Homo sapiens Sodium channel protein type 7 subunit alpha (SCN7A)

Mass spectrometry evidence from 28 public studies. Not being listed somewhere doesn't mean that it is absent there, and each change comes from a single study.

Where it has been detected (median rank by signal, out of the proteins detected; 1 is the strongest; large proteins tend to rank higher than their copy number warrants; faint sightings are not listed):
- vestibular schwannoma | no. 260 of 530 (1 study)
- pheochromocytoma cells | no. 1500 of 3600 (1 study)
- Panc-1 cells | no. 2000 of 5900 (2 studies, 1100 to 3000)
- heart left ventricle | no. 2200 of 6800 (2 studies, 1900 to 2500)
- right atrial appendage | no. 1900 of 3900 (1 study)
- colon submucosa/wall | no. 1800 of 3000 (1 study)
- temporal artery | no. 2200 of 4200 (1 study)
- lung | no. 2900 of 5800 (3 studies, 1800 to 6500)
- colon mucosa | no. 2600 of 4900 (1 study)
- occipital artery | no. 2500 of 4200 (1 study)
- olfactory mucosa | no. 2200 of 3300 (1 study)
- interventricular septum | no. 2800 of 5400 (1 study)
- left ventricle | no. 3200 of 6200 (3 studies, 2900 to 4000)
- thoracic aorta | no. 3500 of 6800 (1 study)
- right atrium | no. 3200 of 5200 (2 studies, 3000 to 3300)
- myocardium | no. 3800 of 6000 (1 study)
- pancreatic tumor | no. 4400 of 7600 (1 study)
- adrenal gland | no. 4600 of 6900 (2 studies, 4200 to 4900)

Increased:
- doxycycline-induced EWSR1-FLI1 knockdown vs untreated, in human A673 Ewing sarcoma cells with doxycycline-inducible EWSR1-FLI1 shRNA: 2.9-fold (n=3)
- doxycycline-induced EWSR1-FLI1 knockdown vs untreated, in human CHLA-10 Ewing sarcoma cells with doxycycline-inducible EWSR1-FLI1 shRNA: 2.3-fold (n=3)
- doxycycline-induced EWSR1-ERG knockdown vs untreated, in human CHLA-25 Ewing sarcoma cells with doxycycline-inducible EWSR1-ERG shRNA: 1.6-fold (n=3)
- doxycycline-induced EWSR1-FLI1 knockdown vs untreated, in human EW-1 Ewing sarcoma cells with doxycycline-inducible EWSR1-FLI1 shRNA: 1.7-fold (n=3)
- doxycycline-induced EWSR1-FLI1 knockdown vs untreated, in human EW-22 Ewing sarcoma cells with doxycycline-inducible EWSR1-FLI1 shRNA: 1.7-fold (n=3)
- doxycycline-induced EWSR1-ERG knockdown vs untreated, in human EW-3 Ewing sarcoma cells with doxycycline-inducible EWSR1-ERG shRNA: 3.5-fold (n=3)
- doxycycline-induced EWSR1-FLI1 knockdown vs untreated, in human EW-7 Ewing sarcoma cells with doxycycline-inducible EWSR1-FLI1 shRNA: 2.6-fold (n=3)
- Ngn2-induced neurons (18 days) vs hiPSCs, in human hiPSC-derived Ngn2-induced neurons vs human hiPSCs: quantified only in iN neurons (n=2)
- day 14 of neuronal differentiation vs undifferentiated iPSCs, in human KOLF2.1J iPSCs differentiated into neurons in culture: quantified only in day 14 (n=5)
- day 21 of neuronal differentiation vs undifferentiated iPSCs, in human KOLF2.1J iPSCs differentiated into neurons in culture: quantified only in day 21 (n=5)
- day 28 of neuronal differentiation vs undifferentiated iPSCs, in human KOLF2.1J iPSCs differentiated into neurons in culture: quantified only in day 28 (n=5)
- doxycycline-induced EWSR1-FLI1 knockdown vs untreated, in human MHH-ES-1 Ewing sarcoma cells with doxycycline-inducible EWSR1-FLI1 shRNA: 7.1-fold (n=3)
- doxycycline-induced EWSR1-FLI1 knockdown vs untreated, in human POE Ewing sarcoma cells with doxycycline-inducible EWSR1-FLI1 shRNA: 1.6-fold (n=3)
- doxycycline-induced EWSR1-FLI1 knockdown vs untreated, in human RD-ES Ewing sarcoma cells with doxycycline-inducible EWSR1-FLI1 shRNA: 1.9-fold (n=3)
- doxycycline-induced EWSR1-FLI1 knockdown vs untreated, in human RH-1 Ewing sarcoma cells with doxycycline-inducible EWSR1-FLI1 shRNA: 1.8-fold (n=3)
- doxycycline-induced EWSR1-FLI1 knockdown vs untreated, in human SK-ES-1 Ewing sarcoma cells with doxycycline-inducible EWSR1-FLI1 shRNA: 3.7-fold (n=3)
- doxycycline-induced EWSR1-FLI1 knockdown vs untreated, in human TC-32 Ewing sarcoma cells with doxycycline-inducible EWSR1-FLI1 shRNA: 2-fold (n=3)

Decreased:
- lung tumor vs normal tumor-adjacent tissue, in lung tissue of non-small cell lung cancer patients: 4-fold (n=25)
- squamous cell carcinoma vs adenocarcinoma, in early-stage non-small cell lung cancer tumours: 1.5-fold (n=32)
- large cell carcinoma vs adenocarcinoma, in early-stage non-small cell lung cancer tumours: 1.8-fold (n=22)
- large cell neuroendocrine carcinoma vs adenocarcinoma, in early-stage non-small cell lung cancer tumours: 1.6-fold (n=10)